# Alkbh1 AlkB homolog 1, histone H2A dioxygenase, Rattus norvegicus

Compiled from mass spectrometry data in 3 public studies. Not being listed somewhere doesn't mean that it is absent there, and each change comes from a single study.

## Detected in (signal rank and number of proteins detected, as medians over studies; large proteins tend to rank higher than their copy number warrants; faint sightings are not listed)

- heart	no. 4400 of 6700 (1 study)
- heart primordium	no. 5000 of 7200 (1 study)

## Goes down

- membrane-enriched fraction of rat L6 myoblast cell line differentiated into myotubes | 3 days of differentiation vs undifferentiated myoblasts | 1.6-fold (n=3)
- membrane-enriched fraction of rat L6 myoblast cell line differentiated into myotubes | 7-day myotubes vs undifferentiated myoblasts | 1.9-fold (n=3)